# WDR11 (WD repeat-containing protein 11) in Homo sapiens [Q9BZH6] (entries 1 to 218 of 654)

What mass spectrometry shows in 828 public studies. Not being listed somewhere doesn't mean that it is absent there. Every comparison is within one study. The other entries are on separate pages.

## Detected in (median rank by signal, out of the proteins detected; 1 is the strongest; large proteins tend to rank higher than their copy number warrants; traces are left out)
- tonsil — no. 140 of 5000 (1 study)
- hematopoietic stem cells — no. 120 of 3500 (1 study)
- A549-ACE2 cells (Homo sapiens with Severe acute respiratory syndrome-related coronavirus) — no. 160 of 5700 (1 study)
- LNCaP AI cells — no. 170 of 6700 (1 study)
- SiHa cells (Homo sapiens with Human papillomavirus type 16) — no. 150 of 3900 (1 study)
- metastatic pancreatic ductal adenocarcinoma tumor — no. 330 of 7000 (1 study)
- imBMEP-A cells — no. 240 of 3500 (1 study)
- LPS141 cells — no. 360 of 6600 (1 study)
- SK-MEL-239 cells — no. 330 of 4700 (1 study)
- KM12L4a cells — no. 490 of 5600 (1 study)
- giant cell tumor of bone cells — no. 640 of 7000 (1 study)
- gastric cancer cell lines — no. 680 of 7500 (1 study)
- ML-2 cells — no. 620 of 5800 (1 study)
- BLM cells — no. 730 of 7700 (1 study)
- ME-1 cells — no. 640 of 5800 (1 study)
- SKM-1 cells — no. 660 of 6000 (1 study)
- SK-MEL-147 cells — no. 760 of 8000 (1 study)
- osteosarcoma cells — no. 760 of 7100 (1 study)
- RS4;11 cells — no. 700 of 5800 (1 study)
- RPE1 cells — no. 660 of 5100 (2 studies, 580 to 740)
- D283 Med cells — no. 900 of 9600 (1 study)
- SEM cells — no. 850 of 8100 (1 study)
- PL-21 cells — no. 720 of 5700 (1 study)
- SIG-M5 cells — no. 770 of 5800 (1 study)
- NCI-H1975 cells — no. 900 of 7900 (1 study)
- EOL-1 cells — no. 780 of 5900 (1 study)
- KG-1a cells — no. 790 of 6000 (1 study)
- KG-1 cells — no. 810 of 6000 (1 study)
- SD-1 cells — no. 800 of 5700 (1 study)
- dermal lymphatic endothelial cells — no. 730 of 4600 (1 study)
- testis — no. 810 of 5700 (1 study)
- iPSC-derived retinal pigment epithelium — no. 930 of 7600 (1 study)
- NCI-H1568 cells — no. 910 of 7200 (1 study)
- Kasumi-1 cells — no. 730 of 4500 (3 studies, 560 to 2800)
- iPSC-derived endothelial cells — no. 920 of 6700 (1 study)
- MM6 cells — no. 870 of 5900 (1 study)
- Mono-Mac-6 cells — no. 890 of 6000 (1 study)
- SK-MEL-2 cells — no. 930 of 6600 (1 study)
- low-grade serous ovarian cancer cells — no. 680 of 3400 (1 study)
- OCI-AML5 cells — no. 910 of 5900 (1 study)
- THP-1 macrophages (Homo sapiens with Vaccinia virus) — no. 1000 of 7200 (1 study)
- SW1710 cells — no. 600 of 2500 (1 study)
- H1792 cells — no. 650 of 2900 (1 study)
- GAMG cells — no. 1000 of 7000 (2 studies, 670 to 1400)
- osteoblasts — no. 1000 of 7100 (1 study)
- pleura — no. 910 of 5500 (1 study)
- PLB-985 cells — no. 950 of 5900 (1 study)
- fibroblasts (Homo sapiens with Human betaherpesvirus 5) — no. 1000 of 6900 (1 study)
- hepatocyte spheroids — no. 760 of 3700 (1 study)
- HLE-B3 cells — no. 880 of 4600 (1 study)
- HEL92.1.7 cells — no. 990 of 5800 (1 study)
- UT-7 cells — no. 1000 of 5900 (1 study)
- OCI-Ly1 cells — no. 1200 of 7900 (1 study)
- HFFF-TERT fibroblasts (Homo sapiens with human cytomegalovirus) — no. 1000 of 5800 (1 study)
- ovarian clear cell carcinoma cells — no. 1100 of 6100 (1 study)
- HPAC cells — no. 1100 of 6100 (1 study)
- mesangial cells — no. 1100 of 6800 (1 study)
- A549-hACE2 cells (Homo sapiens with Severe acute respiratory syndrome coronavirus 2) — no. 1100 of 6700 (1 study)
- NCI-H929 cells — no. 1300 of 8500 (1 study)
- KBM-7 cells — no. 1200 of 7500 (1 study)
- A549-hACE2 cells — no. 1200 of 6700 (1 study)
- iPSC-derived cardiac cells — no. 1200 of 6800 (1 study)
- MOLM-13 cells — no. 1300 of 7600 (2 studies, 620 to 1900)
- nasal mucosa — no. 930 of 4000 (1 study)
- Panc 10.05 cells — no. 1100 of 5500 (1 study)
- LM2 cells — no. 1300 of 7400 (1 study)
- fibroblasts (Homo sapiens with Murine respirovirus) — no. 1300 of 7300 (1 study)
- SNU-C5 cells (Homo sapiens with Escherichia coli) — no. 1400 of 9100 (1 study)
- liver metastasis — no. 1300 of 7000 (1 study)
- SET-2 cells — no. 1200 of 5900 (1 study)
- NCI-H660 cells — no. 1500 of 9500 (1 study)
- VM-Cub-1 cells — no. 770 of 2400 (1 study)
- SW1990 cells — no. 1300 of 7000 (1 study)
- kidney tubular epithelial cells — no. 1500 of 9200 (1 study)
- B cells — no. 1100 of 4900 (2 studies, 840 to 1400)
- glioma stem cells — no. 1400 of 7000 (3 studies, 450 to 2900)
- cultured breast cell line — no. 1300 of 6900 (1 study)
- TEX cells — no. 1300 of 6800 (1 study)
- SeAx cells — no. 960 of 3500 (1 study)
- urothelial tumoroids — no. 1000 of 3800 (1 study)
- peripheral blood mononuclear cells — no. 1300 of 6100 (4 studies, 910 to 4100)
- bone marrow plasma cells — no. 1300 of 5900 (1 study)
- Jurkat cells — no. 1400 of 7100 (10 studies, middle half 990 to 2500)
- MRC-5 cells (Homo sapiens with Simian adenovirus Y25 with Severe acute respiratory syndrome coronavirus 2) — no. 1300 of 5900 (1 study)
- SNU-C5 cells — no. 1500 of 8000 (1 study)
- foreskin fibroblasts — no. 1400 of 7200 (1 study)
- 3D bone model — no. 990 of 3300 (1 study)
- iPSC-derived myoblasts — no. 1300 of 5700 (1 study)
- cervical squamous cell carcinoma cells — no. 1400 of 6300 (1 study)
- organotypic epidermis — no. 1400 of 6700 (1 study)
- sperm — no. 1200 of 5000 (5 studies, 1000 to 2500)
- U251 cells — no. 1400 of 6600 (2 studies, 880 to 2000)
- prostate tumor orthograft (Homo sapiens with Mus musculus) — no. 950 of 3000 (1 study)
- melanoma — no. 1500 of 7400 (2 studies, 1000 to 2000)
- U-87 MG cells — no. 1300 of 5200 (4 studies, 320 to 3100)
- RERF-LC-KJ cells — no. 1000 of 3300 (1 study)
- lung — no. 1700 of 8800 (3 studies, 1200 to 4000)
- platelets — no. 1100 of 3500 (4 studies, 300 to 2300)
- bone marrow mesenchymal stem cells — no. 1400 of 5500 (2 studies, 760 to 2000)
- iPSC-derived microglia — no. 1500 of 6700 (2 studies, 1400 to 1700)
- GP2d cells — no. 1500 of 6200 (1 study)
- MCF7-TR cells — no. 1100 of 3100 (1 study)
- placenta barrier model — no. 1600 of 7000 (1 study)
- A549 cells (Homo sapiens with Influenza B virus) — no. 1400 of 5300 (1 study)
- TT cells — no. 1700 of 8100 (1 study)
- TIG-3 cells — no. 1600 of 6700 (1 study)
- tumor — no. 1500 of 6200 (1 study)
- KM12 cells — no. 1400 of 5500 (2 studies, 580 to 2300)
- 293T cells (Homo sapiens with Severe acute respiratory syndrome coronavirus 2) — no. 1700 of 7600 (1 study)
- OCI-AML2 cells — no. 1400 of 5200 (2 studies, 810 to 2000)
- HCT-15 cells — no. 1400 of 5400 (1 study)
- retinal pigment epithelium — no. 1700 of 7100 (1 study)
- HFFF-TERT fibroblasts (Homo sapiens with Human betaherpesvirus 5) — no. 1700 of 7000 (2 studies, 1300 to 2000)
- AsPC-1 cells — no. 1500 of 5300 (2 studies, 1300 to 1700)
- cardiac organoids — no. 1200 of 3400 (1 study)
- cholangiocytes — no. 1800 of 7500 (1 study)
- LNCaP cells — no. 1600 of 6300 (5 studies, 1600 to 3000)
- N/TERT-1 keratinocytes — no. 1700 of 6900 (1 study)
- HEK293 Flp-In cells — no. 1900 of 8400 (1 study)
- A549 cells (Homo sapiens with Simian adenovirus Y25 with Severe acute respiratory syndrome coronavirus 2) — no. 1700 of 6400 (1 study)
- stratum corneum — no. 1300 of 3500 (1 study)
- intestinal epithelial cell monolayers — no. 1600 of 5500 (1 study)
- enteroids — no. 1700 of 6300 (1 study)
- head and neck squamous cell carcinoma tumor — no. 2000 of 9200 (1 study)
- A-498 cells — no. 1800 of 7400 (1 study)
- macrophages — no. 1300 of 3600 (2 studies, 1100 to 1500)
- SK-MEL-28 cells — no. 2200 of 11000 (1 study)
- 293T cells — no. 1900 of 7600 (1 study)
- HCCLM3 cells — no. 1700 of 5800 (1 study)
- articular chondrocytes — no. 1900 of 7200 (1 study)
- pancreatic neuroendocrine neoplasm — no. 1800 of 7000 (1 study)
- colorectal tumor — no. 2000 of 8000 (2 studies, 1300 to 2600)
- SCC13 cells — no. 1400 of 4400 (1 study)
- midbrain organoids — no. 1700 of 6300 (1 study)
- kidney tubulointerstitium — no. 1800 of 6800 (1 study)
- MEL202 R625G-DEG cells — no. 2000 of 7900 (1 study)
- UPMD2 cells — no. 1200 of 3200 (1 study)
- JJN-3 cells — no. 2000 of 8400 (1 study)
- U-937 cells — no. 1600 of 5400 (6 studies, 180 to 2300)
- COR-L24 cells — no. 2100 of 8500 (1 study)
- OVCAR-3 cells — no. 2100 of 8700 (2 studies, 1800 to 2300)
- A549 cells (Homo sapiens with Human adenovirus C serotype 5) — no. 1700 of 5600 (1 study)
- ARPE-19 cells — no. 1800 of 6600 (2 studies, 1500 to 2200)
- pancreatic tumor — no. 2000 of 8200 (2 studies, 1400 to 2600)
- urothelial tumor cells — no. 1400 of 3700 (1 study)
- dental pulp stem cells — no. 1500 of 4400 (1 study)
- WI-38 cells — no. 1200 of 2500 (1 study)
- HFFF-TERT fibroblasts — no. 1900 of 6900 (2 studies, 1200 to 2600)
- fibroblasts — no. 1900 of 7000 (4 studies, 990 to 2900)
- HFFF-TERT fibroblasts (Homo sapiens with Vaccinia virus) — no. 1900 of 6900 (2 studies, 1200 to 2600)
- hTERT RPE-1 cells — no. 2000 of 7100 (3 studies, 850 to 2200)
- mesenchymal stem cells — no. 1800 of 6300 (3 studies, 1800 to 2100)
- K029A cells — no. 1900 of 6600 (1 study)
- SNU-423 cells — no. 1900 of 6600 (1 study)
- HT-1080 cells — no. 2200 of 8500 (2 studies, 2100 to 2200)
- PSN1 cells — no. 2200 of 8900 (1 study)
- colorectal cancer organoids — no. 1900 of 6300 (2 studies, 1800 to 1900)
- CHME3 cells — no. 1400 of 3800 (1 study)
- A549-ACE2 cells (Homo sapiens with Severe acute respiratory syndrome coronavirus 2) — no. 1800 of 5700 (3 studies, 160 to 2000)
- ovarian carcinoma — no. 1600 of 4400 (1 study)
- NCI-H2030 cells — no. 1800 of 5600 (2 studies, 500 to 3100)
- A549 cells (Homo sapiens with Influenza A virus) — no. 2000 of 7100 (4 studies, 1300 to 3700)
- iPSC-derived cortical neurons — no. 1800 of 5500 (2 studies, 1600 to 1900)
- MelJuSo cells — no. 1900 of 6700 (1 study)
- LS1034 cells — no. 2100 of 7900 (1 study)
- differentiated neurons — no. 1400 of 3200 (1 study)
- MRC-5 cells — no. 1600 of 4700 (2 studies, 1200 to 2100)
- iPSC-derived neural cells — no. 2200 of 8300 (1 study)
- UPMM3 cells — no. 1400 of 3200 (1 study)
- HaCaT cells — no. 2200 of 8400 (3 studies, 850 to 2200)
- urothelial cells (Homo sapiens with BK polyomavirus) — no. 2100 of 7500 (1 study)
- MCF10A cells — no. 1900 of 6300 (7 studies, 660 to 3600)
- cancer-associated fibroblasts — no. 2000 of 6700 (2 studies, 1900 to 2100)
- NIH:OVCAR-3 cells — no. 1700 of 4900 (1 study)
- MDA-MB-231-LM2 cells — no. 1800 of 5600 (1 study)
- A549-ACE2 cells — no. 1900 of 5700 (3 studies, 180 to 1900)
- OCI-AML3 cells — no. 1800 of 5200 (2 studies, 740 to 2800)
- 1BR3-hTERT cells — no. 2100 of 7400 (1 study)
- HFFF2 cells — no. 2000 of 6700 (1 study)
- UPMM2 cells — no. 1400 of 3000 (1 study)
- JHOC-5 cells — no. 2100 of 6900 (2 studies)
- urothelial cells — no. 2200 of 7500 (1 study)
- Flp-In 293 cells — no. 2200 of 7700 (1 study)
- Flp-In T-REx 293 cells — no. 2300 of 8300 (1 study)
- RC-K8 cells — no. 2200 of 7800 (1 study)
- pericytes — no. 2000 of 6500 (1 study)
- MV4-11 cells — no. 2100 of 6700 (5 studies, 710 to 3700)
- A549 cells — no. 2100 of 6500 (24 studies, middle half 1700 to 2800)
- Hep3B2.1-7 cells — no. 2100 of 6600 (1 study)
- cartilage chondrocytes — no. 1400 of 3100 (1 study)
- VCaP cells — no. 2000 of 6300 (2 studies, 1900 to 2200)
- Calu-3 cells — no. 2200 of 7400 (2 studies, 1600 to 2900)
- fibroblasts (Homo sapiens with human cytomegalovirus) — no. 2100 of 6600 (1 study)
- kidney cortex — no. 2000 of 6200 (1 study)
- mammary epithelial and breast cancer cell lines — no. 1700 of 4300 (1 study)
- 143B cells — no. 1800 of 4500 (1 study)
- NB1 cells — no. 2400 of 8300 (2 studies, 2300 to 2500)
- RKO cells — no. 2200 of 7000 (5 studies, 1200 to 4800)
- SCaBER cells — no. 1900 of 5400 (1 study)
- Ewing sarcoma cells — no. 2200 of 7300 (1 study)
- prostate cancer cells — no. 2400 of 8400 (2 studies, 2300 to 2500)
- 92-1 cells — no. 1400 of 2900 (1 study)
- monocyte-derived macrophages — no. 2000 of 5700 (5 studies, 1900 to 2500)
- Hs 578T cells — no. 2000 of 5600 (2 studies, 1800 to 2200)
- pancreatic cancer cells — no. 2200 of 7000 (2 studies, 1500 to 2900)
- ovarian tumor — no. 2300 of 7300 (3 studies, 2200 to 3900)
- endothelial cells — no. 1800 of 4300 (1 study)
- colon organoids — no. 2000 of 5400 (2 studies, 1100 to 2800)
- SaOS-2 cells — no. 2000 of 5400 (2 studies, 1600 to 2400)
- cultured cancer cells — no. 2500 of 8300 (1 study)
- N/TERT keratinocytes — no. 1900 of 4700 (1 study)
- HFFF2 cells (Homo sapiens with Human betaherpesvirus 5) — no. 2200 of 6800 (1 study)
- SW1463 cells — no. 2500 of 8600 (1 study)
- bone marrow stromal stem cells — no. 1700 of 3700 (1 study)
- neuroepithelial stem cells — no. 1600 of 3200 (1 study)
- H441 cells — no. 2400 of 7600 (3 studies, 600 to 2700)
- OVSAHO cells — no. 1900 of 5000 (1 study)
- MIA PaCa-2 cells — no. 2200 of 6100 (7 studies, 1400 to 4300)